# BP1252 Exported protein, Bordetella pertussis

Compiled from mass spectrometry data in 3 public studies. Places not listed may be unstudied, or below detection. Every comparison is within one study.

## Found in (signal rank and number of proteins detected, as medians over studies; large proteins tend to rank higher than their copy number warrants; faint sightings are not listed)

• cultured cells  no. 610 of 1900 (2 studies, 590 to 630)

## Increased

• Bordetella pertussis Tohama I cultured in Steiner-Scholte medium; iron-depleted vs iron-replete medium, hfq mutant: 2× (n=4)

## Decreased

• Bordetella pertussis Tohama I bacterial cells grown in Stainer-Scholte medium; JN1 rplN 5'-UTR mutant vs wild type: 4.6× (n=3)
• TCA-precipitated culture supernatant of Bordetella pertussis Tohama I grown in Stainer-Scholte medium; JN1 rplN 5'-UTR mutant vs wild type: 6× (n=3)
• Bordetella pertussis Tohama I cells grown in Stainer-Scholte medium; 50 mM MgSO4 modulating conditions vs non-modulating conditions, in wild type: 12× (n=5)